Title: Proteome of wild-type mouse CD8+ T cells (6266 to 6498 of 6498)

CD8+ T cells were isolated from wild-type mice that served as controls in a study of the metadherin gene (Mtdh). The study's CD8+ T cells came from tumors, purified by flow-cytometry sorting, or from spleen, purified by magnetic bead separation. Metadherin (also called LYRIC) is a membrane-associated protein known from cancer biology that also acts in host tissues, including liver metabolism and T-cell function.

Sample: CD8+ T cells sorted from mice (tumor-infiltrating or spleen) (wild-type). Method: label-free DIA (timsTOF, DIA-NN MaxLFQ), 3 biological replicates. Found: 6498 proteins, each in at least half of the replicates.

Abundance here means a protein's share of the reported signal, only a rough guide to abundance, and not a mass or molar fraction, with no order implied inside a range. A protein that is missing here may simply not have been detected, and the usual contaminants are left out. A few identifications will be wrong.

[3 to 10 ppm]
* 4930522L14Rik
* Aasdh
* Adck5
* Adnp2
* Aggf1
* Alg14
* Alox15
* Alox5ap
* Ankrd12
* Ankrd40
* Ankrd52
* Anxa3
* Apc
* Arhgap31
* Arid3b
* Arid5b
* Arl5c
* Armc5
* Asb6
* Atg4a
* Atp1a4
* Bach1
* C2cd2
* Camkk1
* Casp8ap2
* Cav1
* Ccdc168
* Ccdc28a
* Ccp110
* Ccpg1
* Cd79a
* Cdc14b
* Cenpo
* Cep162
* Cep20
* Cfap46
* Cflar
* Cox10
* Cpa2
* Cpne2
* Csgalnact2
* Csnk1e
* Ctnnd1
* Cyba
* Dcaf10
* Dcaf15
* Dcxr
* Dennd4a
* Disc1
* Dmac2
* Dnajb5
* Edrf1
* Eif2ak4
* Entr1
* F5
* Fam117b
* Fam120b
* Fam53b
* Fbxl14
* Fer1l4
* Fhip1b
* Fkrp
* Flnc
* Fzr1
* Gm12185
* Golm2
* Gspt2
* Hdac5
* Hectd4
* Hmgxb3
* Ifi211/Ifi205a
* Ifi213
* Ift27
* Ighg3
* Igkv12-46
* Impact
* Incenp
* Iqcb1
* Ireb2
* Irf7
* Iscu
* Itfg1
* Itgax
* Itpkc
* Itprid2
* Jaml
* Kcmf1
* Kdelr2
* Kiaa0753
* Kif22
* Klhl11
* Lrrc42
* Lyrm7
* Macir
* Maoa
* Meak7
* Mettl4
* Mex3b
* Mgat5
* Mprip
* Mrs2
* Msantd4
* Mterf1b/Mterf1a
* Mthfr
* Mttp
* Mtx3
* Mug1
* Mynn
* Ncapg2
* Ncf2
* Neu1
* Nsg2
* Nsl1
* Nudt13
* Obi1
* Osbpl3
* Parp8
* Pcmtd1
* Pcnx3
* Pde4dip
* Pex12
* Pex26
* Phc1
* Pheta2
* Phf20
* Phkg2
* Pign
* Pnpla6
* Pold4
* Polrmt
* Pomgnt1
* Ppp1r14b
* Proser1
* Ptgs1
* Q8R092, Protein C1orf43 homolog
* Rad51ap1
* Rbfa
* Rbm41
* Relt
* Rexo1
* Ric1
* Rmdn2
* Rnf8
* Rrn3
* Rufy3
* Sdccag8
* Sdf4
* Septin8
* Sfmbt1
* Shq1
* Sipa1l3
* Ski
* Skil
* Slc12a2
* Slc25a21
* Slc25a23
* Slc35d2
* Sppl3
* Sprtn
* Suv39h2
* Sytl3
* Tab3
* Taok1
* TCAIM
* Tet3
* Timm10
* Tk1
* Tmem161b
* Tonsl
* Topbp1
* Tp53bp2
* Trerf1
* Trim41
* Trip13
* Tti2
* Ttl
* Ttyh3
* Twnk
* Ube2q2
* Ube2t
* Ulk1
* Usp30
* Vwf
* Wdr25
* Zbtb2
* Zbtb38
* Zc3h10
* Zcchc7
* Zfp26
* Zfp280b
* Zfp358
* Zfp397
* Zfp644
* Zfp874b
* Znf335
* Znf394
* Znf445
* Znf691

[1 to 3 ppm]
* Abcb9
* Adcy3
* Anxa8
* Atxn7
* Brwd3
* Cbx2
* Ccdc97
* Ciao2b
* Clip2
* Cnnm2
* Dnase1l1
* Fahd1
* Fam13b
* Grb10
* Igkv14-111
* Kdm7a
* Notch2
* Piga
* Pik3r2
* Q91WD4, UPF0415 protein C7orf25 homolog
* Rap2a
* Raver2
* Sirpa
* Slc26a2
* Smyd4
* Specc1l
* Stk38l
* Taf13
* Tep1
* Tln2
* Tmed1
* Usp32
* Zfp160
* Zfp472
* Zmym6